## Fat-soluble vitamins in ileal contents of mice on a low-protein, low-fat diet versus an isocaloric control diet

Weanling female C57BL/6 mice received either a low-protein, low-fat diet that models undernutrition or an isocaloric control diet for three weeks. Terminal ileal contents were then collected and fat-soluble vitamins (A, D, E and K forms) were measured by targeted LC-MS. Absorption of these vitamins depends on dietary fat, and their luminal levels also depend on how much the diet provides.

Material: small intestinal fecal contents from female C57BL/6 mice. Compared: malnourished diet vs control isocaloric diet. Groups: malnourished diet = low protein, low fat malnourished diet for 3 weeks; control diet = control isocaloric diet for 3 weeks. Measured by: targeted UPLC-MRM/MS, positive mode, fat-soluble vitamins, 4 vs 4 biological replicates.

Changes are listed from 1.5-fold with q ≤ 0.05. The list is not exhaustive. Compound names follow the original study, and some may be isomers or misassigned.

Of 6 compounds tested, none was higher and 5 lower in “malnourished diet” than in “control diet”.

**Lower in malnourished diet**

| name | factor | q |
| --- | --- | --- |
| Retinal | 9.1× | 2e-07 |
| delta-Tocopherol | 5.7× | 0.01 |
| alpha-Tocopherol | 4.7× | 0.004 |
| delta-Tocotrienol | 2.7× | 0.008 |
| Retinol | 2.1× | 0.005 |

Every vitamin A and E form measured is lower in the undernourished mice, retinal most strongly, followed by delta- and alpha-tocopherol. This fits a diet with less fat, but the two diets may also differ in vitamin content. Lower luminal levels here do not by themselves show lower absorption or tissue stores.